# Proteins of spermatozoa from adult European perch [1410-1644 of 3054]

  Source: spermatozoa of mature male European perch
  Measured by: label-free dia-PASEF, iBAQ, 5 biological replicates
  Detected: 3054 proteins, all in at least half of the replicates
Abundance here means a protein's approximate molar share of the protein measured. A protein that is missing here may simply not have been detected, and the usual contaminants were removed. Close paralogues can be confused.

1410. PFLUV_G00070930 Cilia- and flagella-associated protein 251	16 ppm
1411. A0A6A5F0L2 PPM-type phosphatase domain-containing protein	16 ppm
1412. PFLUV_G00154560 Fibrillar collagen NC1 domain-containing protein	16 ppm
1413. EPR50_G00226070 C2H2-type domain-containing protein	16 ppm
1414. A0A484DAZ0 Protein tweety homolog	16 ppm
1415. A0A6A5FQA7 GTP-binding protein 1	15 ppm
1416. A0A6A5ETD4 Neurofilament medium polypeptide	15 ppm
1417. A0A484DL79 vesicle-fusing ATPase	15 ppm
1418. A0A6A5EIH2 Uncharacterized protein	15 ppm
1419. A0A6A5EZR3 Beta-1,4-mannosyl-glycoprotein 4-beta-N-acetylglucosaminyltransferase	15 ppm
1420. A0A6A5DVR5 DZF domain-containing protein	15 ppm
1421. EPR50_G00133150 non-specific serine/threonine protein kinase	15 ppm
1422. A0A484CN99 ARID domain-containing protein	15 ppm
1423. A0A484C3B7 Lethal giant larvae homologue 2 domain-containing protein	15 ppm
1424. A0A6A5E900 CAAX prenyl protease	15 ppm, seen in 4 of 5
1425. A0A484CLY7 Vacuolar protein sorting-associated protein 51 homolog	15 ppm
1426. A0A484C8E8 SAP domain-containing protein	15 ppm
1427. PFLUV_G00175800 VHS domain-containing protein	15 ppm
1428. A0A6A5EVU3 X-ray repair cross-complementing protein 5	15 ppm
1429. A0A6A5EZ18 Signal transducer and activator of transcription	15 ppm
1430. A0A6A5FC37 Dynamin-type G domain-containing protein	15 ppm, seen in 4 of 5
1431. A0A484CAQ3 PDZ and LIM domain protein 1	15 ppm
1432. PFLUV_G00031550 Kinesin-like protein	15 ppm
1433. A0A484D832 Ubiquitin carboxyl-terminal hydrolase	15 ppm
1434. EPR50_G00085780 PHD and RING finger domain-containing protein 1	15 ppm, seen in 4 of 5
1435. PFLUV_G00091860 Uncharacterized protein	15 ppm
1436. A0A484C8B3 Runt-related transcription factor	15 ppm
1437. A0A484CK63 RING-type E3 ubiquitin transferase	15 ppm
1438. A0A484CN96 Mitochondrial elongation factor 1	15 ppm
1439. A0A484C7S5 RUN domain-containing protein	15 ppm
1440. A0A6A5EQB2 non-specific serine/threonine protein kinase	15 ppm
1441. PFLUV_G00092680 IRS-type PTB domain-containing protein	15 ppm
1442. PFLUV_G00092280 Methanethiol oxidase	15 ppm
1443. A0A484DDH3 E3 ubiquitin-protein ligase	15 ppm, seen in 4 of 5
1444. A0A484CST3 Uncharacterized protein	15 ppm, seen in 4 of 5
1445. A0A484D5C2 phosphatidylinositol-4,5-bisphosphate 3-kinase	15 ppm
1446. A0A6A5EVQ0 Heat shock 70 kDa protein 4	15 ppm
1447. A0A6A5FGB6 BTB domain-containing protein	15 ppm
1448. PFLUV_G00234680 Rho-GAP domain-containing protein	15 ppm
1449. EPR50_G00244350 Uncharacterized protein	15 ppm
1450. A0A6A5E9R0 Acyl-CoA-binding domain-containing protein 6	15 ppm, seen in 4 of 5
1451. A0A484DKU2 SAP domain-containing protein	15 ppm
1452. PFLUV_G00102800 Ran-binding protein 10	15 ppm
1453. EPR50_G00034610 Fibrinogen C-terminal domain-containing protein	15 ppm
1454. A0A484D063 Cystathionine gamma-lyase	15 ppm, seen in 3 of 5
1455. PFLUV_G00264250 BPTI/Kunitz inhibitor domain-containing protein	15 ppm, seen in 4 of 5
1456. A0A484D890 Coiled-coil domain-containing protein 105	15 ppm
1457. A0A484C545 Ribosomal protein S6 kinase	15 ppm
1458. A0A6A5E598 Ig-like domain-containing protein	15 ppm, seen in 3 of 5
1459. PFLUV_G00150150 Uncharacterized protein	15 ppm
1460. EPR50_G00156910 Dynein regulatory complex subunit 3	15 ppm
1461. A0A484D2U1 Coiled-coil domain-containing protein 33	15 ppm
1462. A0A484CST0 Rab-GAP TBC domain-containing protein	15 ppm
1463. PFLUV_G00049050 Coiled-coil domain-containing protein 71	15 ppm, seen in 4 of 5
1464. A0A484CVG6 Cyclic nucleotide-binding domain-containing protein	15 ppm
1465. PFLUV_G00090560 Hyaluronan and proteoglycan link protein 2	15 ppm
1466. A0A484D197 G1/S-specific cyclin-D2	15 ppm
1467. PFLUV_G00184730 WH2 domain-containing protein	15 ppm, seen in 4 of 5
1468. A0A6A5E155 Small ribosomal subunit protein uS7	15 ppm, seen in 4 of 5
1469. A0A484CYS2 Uncharacterized protein	15 ppm
1470. PFLUV_G00091980 Rho guanine nucleotide exchange factor 2	15 ppm
1471. PFLUV_G00239200 Chromo domain-containing protein	15 ppm
1472. A0A484CQ24 Brevican	15 ppm
1473. EPR50_G00227620 Ion transport domain-containing protein	15 ppm
1474. A0A484CP80 BRCA1-A complex subunit RAP80	15 ppm, seen in 4 of 5
1475. A0A6A5EHP6 Acyl-coenzyme A oxidase	15 ppm
1476. A0A6A5EZS5 Cullin family profile domain-containing protein	14 ppm
1477. A0A484CG15 RNA-binding protein 4.1	14 ppm, seen in 4 of 5
1478. A0A484CN51 Ig-like domain-containing protein	14 ppm, seen in 3 of 5
1479. A0A484C7K1 Ig-like domain-containing protein	14 ppm
1480. PFLUV_G00127300 Neurogenic mastermind-like N-terminal domain-containing protein	14 ppm
1481. EPR50_G00118400 Retinol dehydrogenase 1	14 ppm
1482. A0A6A5EB41 Ubiquitin-like domain-containing protein	14 ppm
1483. A0A484DMD2 Thioredoxin domain-containing protein	14 ppm
1484. A0A6A5EBK6 Calponin-homology (CH) domain-containing protein	14 ppm
1485. A0A6A5E4G5 Fibrinogen C-terminal domain-containing protein	14 ppm
1486. A0A6A5F9I7 Aminopeptidase	14 ppm, seen in 4 of 5
1487. A0A6A5E7F9 TOG domain-containing protein	14 ppm
1488. PFLUV_G00199100 AKNA domain-containing protein	14 ppm
1489. A0A6A5EH26 PWWP domain-containing protein	14 ppm, seen in 4 of 5
1490. A0A6A5FNZ1 Centromere protein F	14 ppm
1491. A0A6A5FS29 Low density lipoprotein receptor-related protein associated protein 1	14 ppm, seen in 4 of 5
1492. EPR50_G00074180 Opioid growth factor receptor (OGFr) conserved domain-containing protein	14 ppm
1493. A0A484DGJ0 RING-type domain-containing protein	14 ppm
1494. A0A484C3E5 Xylose isomerase-like TIM barrel domain-containing protein	14 ppm, seen in 4 of 5
1495. A0A6A5F9R0 Aurora kinase	14 ppm
1496. A0A6A5F8M8 Major facilitator superfamily (MFS) profile domain-containing protein	14 ppm
1497. A0A6A5FQF0 Ras-associating and dilute domain-containing protein	14 ppm
1498. A0A6A5FEB6 SWIM-type domain-containing protein	14 ppm, seen in 4 of 5
1499. EPR50_G00114630 Poly [ADP-ribose] polymerase	14 ppm
1500. PFLUV_G00195280 PDZ domain-containing protein	14 ppm
1501. PFLUV_G00190990 HMG box domain-containing protein	14 ppm, seen in 3 of 5
1502. A0A6A5DS29 Isoaspartyl peptidase/L-asparaginase	14 ppm, seen in 3 of 5
1503. A0A6A5DTA7 Netrin receptor DCC	14 ppm
1504. A0A6A5FAT3 G-protein coupled receptors family 3 profile domain-containing protein	14 ppm
1505. A0A6A5FIH1 UDENN domain-containing protein	14 ppm
1506. A0A484CZD5 Enoyl CoA hydratase domain containing 2	14 ppm
1507. PFLUV_G00026390 PHD finger protein 12	14 ppm, seen in 3 of 5
1508. PFLUV_G00182310 Uncharacterized protein	14 ppm
1509. A0A484CAP8 Brain-enriched guanylate kinase-associated protein	14 ppm
1510. PFLUV_G00014210 Palmitoyltransferase	14 ppm, seen in 4 of 5
1511. A0A6A5EUV5 Glycylpeptide N-tetradecanoyltransferase	14 ppm, seen in 4 of 5
1512. A0A6A5DQ42 Signal transducer and activator of transcription	14 ppm
1513. A0A484CWA1 Ubiquitin carboxyl-terminal hydrolase	14 ppm
1514. A0A6A5EWI4 Sterol carrier protein 2	14 ppm, seen in 4 of 5
1515. A0A6A5FEG6 IF rod domain-containing protein	14 ppm
1516. EPR50_G00027890 Guanylate cyclase	14 ppm
1517. A0A484C7D3 Aspartyl/asparaginy/proline hydroxylase domain-containing protein	14 ppm
1518. A0A6A5FHP5 Family with sequence similarity 114 member A1	14 ppm, seen in 4 of 5
1519. PFLUV_G00141490 Pyrroline-5-carboxylate reductase catalytic N-terminal domain-containing protein	14 ppm
1520. A0A484DDI1 Interferon-induced GTP-binding protein Mx	14 ppm
1521. A0A6A5E9V7 RRM domain-containing protein	14 ppm, seen in 3 of 5
1522. EPR50_G00224760 Uncharacterized protein	14 ppm
1523. A0A6A5EI06 SKICH domain-containing protein	14 ppm
1524. A0A6A5E4G9 Sulfotransferase	14 ppm
1525. A0A6A5E1F1 DNA helicase MCM9	14 ppm
1526. A0A6A5F9H2 Rad21/Rec8-like protein N-terminal domain-containing protein	14 ppm
1527. A0A6A5EJ82 PX domain-containing protein	14 ppm, seen in 3 of 5
1528. A0A6A5FBX1 Apolipoprotein M	14 ppm, seen in 3 of 5
1529. A0A6A5FIS3 Uncharacterized protein	14 ppm
1530. PFLUV_G00219780 Kinesin motor domain-containing protein	14 ppm
1531. A0A484C1I6 MI domain-containing protein	14 ppm
1532. A0A6A5E6W0 Integrator complex subunit 9	14 ppm
1533. A0A484DFS6 RING-type domain-containing protein	14 ppm
1534. A0A6A5FMI8 Mast/stem cell growth factor receptor	14 ppm
1535. A0A6A5F258 Interleukin-1 receptor accessory protein-like 1	14 ppm
1536. A0A484D660 Neugrin	14 ppm, seen in 4 of 5
1537. PFLUV_G00002840 Ig-like domain-containing protein	14 ppm
1538. A0A484C6P2 PH domain-containing protein	14 ppm
1539. A0A6A5ECI6 Phosphodiesterase	14 ppm
1540. PFLUV_G00134550 Phosphodiesterase	14 ppm
1541. A0A484CPL9 Uncharacterized protein	14 ppm
1542. A0A484CCZ8 Brain-enriched guanylate kinase-associated protein	13 ppm
1543. PFLUV_G00007440 BTB/POZ domain-containing protein	13 ppm
1544. A0A484D8L0 RH1 domain-containing protein	13 ppm
1545. PFLUV_G00001350 ETAA1 activator of ATR kinase	13 ppm, seen in 4 of 5
1546. A0A484CV83 Cadherin domain-containing protein	13 ppm
1547. A0A6A5E1I4 Uncharacterized protein	13 ppm
1548. A0A6A5E2M2 Glutamate receptor	13 ppm
1549. A0A6A5FCY9 Retinoblastoma-associated protein A-box domain-containing protein	13 ppm
1550. A0A6A5E1W0 Transmembrane and coiled-coil domain family 3	13 ppm
1551. A0A6A5FSK5 Sodium channel and clathrin linker 1	13 ppm
1552. A0A484DEH0 Tubby C-terminal domain-containing protein	13 ppm
1553. PFLUV_G00107200 MYND-type domain-containing protein	13 ppm
1554. PFLUV_G00001260 Dynein regulatory complex subunit 4	13 ppm, seen in 4 of 5
1555. A0A6A5FLZ2 Leucine-, glutamate- and lysine-rich protein 1	13 ppm
1556. A0A6A5ECI5 Tetratricopeptide repeat protein 7 N-terminal domain-containing protein	13 ppm
1557. A0A6A5F4F5 Transporter	13 ppm
1558. A0A6A5EFL2 PAW domain-containing protein	13 ppm, seen in 4 of 5
1559. EPR50_G00081590 Corticotropin-releasing factor domain-containing protein	13 ppm
1560. A0A6A5EW58 Ion transport domain-containing protein	13 ppm
1561. A0A484DLC3 P-type domain-containing protein	13 ppm
1562. A0A484CD56 Transcription factor 4	13 ppm
1563. A0A484CJZ4 Leucine-rich repeat-containing protein 14	13 ppm
1564. PFLUV_G00136310 Uncharacterized protein	13 ppm, seen in 4 of 5
1565. A0A6A5FMS5 Potassium voltage-gated channel subfamily KQT member 1	13 ppm
1566. PFLUV_G00075370 Uncharacterized protein	13 ppm
1567. A0A6A5FDF0 HTH La-type RNA-binding domain-containing protein	13 ppm, seen in 4 of 5
1568. A0A484C7D2 DH domain-containing protein	13 ppm
1569. A0A6A5E2S4 Inosine-5'-monophosphate dehydrogenase	13 ppm, seen in 4 of 5
1570. EPR50_G00045740 AT-rich interactive domain-containing protein 3	13 ppm
1571. EPR50_G00094800 AIG1-type G domain-containing protein	13 ppm
1572. PFLUV_G00152790 ABC1 atypical kinase-like domain-containing protein	13 ppm, seen in 4 of 5
1573. A0A6A5EZD7 ENTH domain-containing protein	13 ppm, seen in 4 of 5
1574. A0A6A5EMW4 Coiled-coil domain-containing protein 106	13 ppm, seen in 4 of 5
1575. EPR50_G00062540 POU domain protein	13 ppm, seen in 4 of 5
1576. A0A6A5DPB7 Procollagen C-endopeptidase enhancer 2b	13 ppm
1577. A0A484CPS4 Integrin beta	13 ppm
1578. A0A484CSV3 HpcH/HpaI aldolase/citrate lyase domain-containing protein	13 ppm, seen in 3 of 5
1579. A0A484CV70 Chromatin assembly factor 1 subunit B C-terminal domain-containing protein	13 ppm
1580. A0A6A5DM21 Chloride intracellular channel protein	13 ppm, seen in 4 of 5
1581. A0A484C106 EF-hand domain-containing protein	13 ppm
1582. A0A484BYD3 NADH-ubiquinone oxidoreductase 75 kDa subunit, mitochondrial	13 ppm
1583. A0A6A5FIG7 Ras-GEF domain-containing protein	13 ppm
1584. PFLUV_G00226050 Thioredoxin-dependent peroxide reductase, mitochondrial	13 ppm, seen in 3 of 5
1585. A0A6A5EGQ4 carnitine O-palmitoyltransferase	13 ppm
1586. A0A6A5EH24 FIP-RBD domain-containing protein	13 ppm
1587. A0A484CFE5 SUEL-type lectin domain-containing protein	13 ppm
1588. A0A6A5FH02 PH domain-containing protein	13 ppm
1589. A0A6A5EU77 Nucleolin	13 ppm
1590. A0A484C5B2 ABC transporter domain-containing protein	13 ppm
1591. PFLUV_G00121500 RING-type E3 ubiquitin transferase	13 ppm, seen in 4 of 5
1592. A0A6A5F092 Ig-like domain-containing protein	13 ppm, seen in 4 of 5
1593. A0A484DC33 Serine/arginine repetitive matrix protein C-terminal domain-containing protein	13 ppm, seen in 4 of 5
1594. A0A484D469 KAT8 regulatory NSL complex subunit 2	13 ppm, seen in 4 of 5
1595. A0A6A5ELA6 Dynein regulatory complex protein 1	13 ppm
1596. A0A6A5FFC1 Protein kinase domain-containing protein	13 ppm
1597. A0A484CBK7 Eukaryotic translation initiation factor 3 subunit A	13 ppm
1598. A0A484DQB5 DUF4745 domain-containing protein	13 ppm, seen in 4 of 5
1599. PFLUV_G00099450 Uncharacterized protein	13 ppm
1600. EPR50_G00244450 Uncharacterized protein	13 ppm
1601. A0A6A5E8E4 Rab-GAP TBC domain-containing protein	13 ppm
1602. EPR50_G00190970 Nuclear receptor coactivator 1	13 ppm
1603. A0A6A5ETZ7 RRM domain-containing protein	13 ppm
1604. A0A484CJM7 Ras-GEF domain-containing protein	13 ppm
1605. EPR50_G00154050 RNA helicase	13 ppm
1606. A0A6A5FJA5 6-phosphofructo-2-kinase/fructose-2,6-bisphosphatase 2	13 ppm
1607. A0A6A5EFY9 [tau protein] kinase	12 ppm, seen in 4 of 5
1608. PFLUV_G00128150 DnaJ homolog subfamily C member 1	12 ppm
1609. A0A6A5FC66 Retinal dehydrogenase 2	12 ppm
1610. A0A6A5EBL4 Unconventional myosin-IXa-like	12 ppm
1611. A0A6A5EI39 Disintegrin domain-containing protein	12 ppm
1612. PFLUV_G00161640 HAT C-terminal dimerisation domain-containing protein	12 ppm
1613. A0A484D3S9 FIP-RBD domain-containing protein	12 ppm, seen in 4 of 5
1614. EPR50_G00190260 DUF4685 domain-containing protein	12 ppm
1615. PFLUV_G00198150 Uncharacterized protein	12 ppm
1616. PFLUV_G00197230 UDENN domain-containing protein	12 ppm, seen in 4 of 5
1617. PFLUV_G00201640 Sushi domain-containing protein	12 ppm, seen in 4 of 5
1618. A0A6A5FHB3 Acyl-coenzyme A oxidase	12 ppm
1619. A0A484CH61 Uncharacterized protein	12 ppm
1620. EPR50_G00091730 Cortactin-binding protein 2	12 ppm
1621. A0A6A5EGV4 Large ribosomal subunit protein uL15m	12 ppm
1622. PFLUV_G00172170 Mitogen-activated protein kinase	12 ppm
1623. A0A6A5EAD6 Sorbin and SH3 domain-containing protein 1	12 ppm
1624. A0A6A5FHP8 Uncharacterized protein	12 ppm, seen in 3 of 5
1625. A0A484CBQ6 Ras and Rab interactor 2	12 ppm
1626. A0A6A5F0N5 Protein FAM171A1	12 ppm
1627. A0A6A5EBD7 Forkhead box protein N3	12 ppm
1628. A0A484CA67 Ig-like domain-containing protein	12 ppm
1629. PFLUV_G00226640 SH2 domain-containing protein	12 ppm
1630. PFLUV_G00236420 CAP-Gly domain-containing protein	12 ppm
1631. PFLUV_G00074620 Uncharacterized protein	12 ppm
1632. PFLUV_G00174440 Suppressor of cytokine signaling 1a	12 ppm, seen in 4 of 5
1633. EPR50_G00167100 Ig-like domain-containing protein	12 ppm, seen in 3 of 5
1634. EPR50_G00178120 Non-specific protein-tyrosine kinase	12 ppm
1635. A0A484CU88 Clathrin/coatomer adaptor adaptin-like N-terminal domain-containing protein	12 ppm
1636. PFLUV_G00015080 NACHT domain-containing protein	12 ppm
1637. A0A484CT77 Actin filament-associated protein 1-like 1	12 ppm
1638. PFLUV_G00199410 Uncharacterized protein	12 ppm
1639. A0A484DAB6 Zinc fingers and homeoboxes protein 1	12 ppm
1640. PFLUV_G00036100 Lymphocyte-specific protein 1-like	12 ppm
1641. A0A484CDP5 Nudix hydrolase domain-containing protein	12 ppm
1642. A0A6A5ETD7 UDENN domain-containing protein	12 ppm, seen in 4 of 5
1643. A0A484BZY9 IKBKB interacting protein	12 ppm, seen in 4 of 5
1644. EPR50_G00046380 IF rod domain-containing protein	12 ppm